== Mus musculus Hgf Hepatocyte growth factor ==

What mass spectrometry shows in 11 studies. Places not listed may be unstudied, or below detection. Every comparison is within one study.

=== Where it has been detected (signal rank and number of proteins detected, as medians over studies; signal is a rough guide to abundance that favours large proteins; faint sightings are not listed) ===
- calvaria — rank 620 of 4600 (1 study)
- pelvis — rank 1500 of 6100 (1 study)
- forearm bone — rank 1700 of 6400 (1 study)
- blood basophils — rank 1400 of 3700 (1 study)
- femur — rank 2400 of 6200 (1 study)
- blood myeloid cells — rank 2700 of 6000 (1 study)
- intestine — rank 1800 of 2600 (1 study)
- Hoxb8-derived neutrophils — rank 2700 of 3900 (1 study)
- skin fibroblasts — rank 3200 of 5400 (1 study)
- hematopoietic progenitor cells — rank 4400 of 6600 (1 study)

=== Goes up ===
- low-quality vs standard-quality feeder layer, medium at 16 h, in conditioned medium of lethally irradiated mouse 3T3-J2 fibroblast feeder cells: 17x (n=3)
- T-cadherin siRNA vs control siRNA, in C2C12 mouse myotubes: 1.8x (n=4)
- day 4 neutrophils vs day 0 progenitors, control cells, in neutrophils differentiated from mouse Hoxb8 cells for 4 days vs mouse Hoxb8 cell-derived progenitors, before differentiation: 1.7x (n=3)
- CCl4 vs olive oil control, in liver of male C57BL/6 mice: 1.7x (n=3)

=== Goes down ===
- NPLC0393 vs no NPLC0393, both with CCl4, in liver of male C57BL/6 mice: 1.7x (n=3)
- day 21 vs day 7 of osteogenic differentiation, in matrix vesicles isolated from extracellular matrix of MC3T3-E1 mouse osteoblast cultures: 2.2x (n=3)